# Equus caballus Complement C3 (C3) [A0A9L0RG95]

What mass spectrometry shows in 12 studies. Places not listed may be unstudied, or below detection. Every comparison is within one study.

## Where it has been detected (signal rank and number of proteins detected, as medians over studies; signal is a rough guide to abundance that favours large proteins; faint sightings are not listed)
- synovial fluid [rank 3 of 420 (2 studies, 1 to 5)]
- uterine fluid [rank 24 of 360 (1 study)]
- blood plasma [rank 14 of 91 (1 study)]
- deep digital flexor tendon [rank 140 of 3900 (1 study)]
- common digital extensor tendon [rank 170 of 3800 (1 study)]
- right atrium [rank 170 of 3900 (2 studies, 120 to 230)]
- right ventricle [rank 200 of 4600 (1 study)]
- superficial digital flexor tendon [rank 200 of 4600 (1 study)]
- articular cartilage [rank 180 of 3000 (1 study)]
- left atrium [rank 240 of 3100 (3 studies, 190 to 270)]
- endometrium [rank 300 of 2000 (1 study)]
- left ventricle [rank 410 of 3600 (2 studies, 300 to 520)]
- seminal plasma [rank 200 of 550 (1 study)]

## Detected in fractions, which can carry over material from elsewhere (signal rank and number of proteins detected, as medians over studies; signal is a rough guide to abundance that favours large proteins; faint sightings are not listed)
- blood plasma, depleted of abundant proteins [rank 5 of 930 (1 study)]
- synovial fluid, depleted of abundant proteins [rank 4 of 280 (1 study)]
- co-culture, culture medium [rank 160 of 600 (1 study)]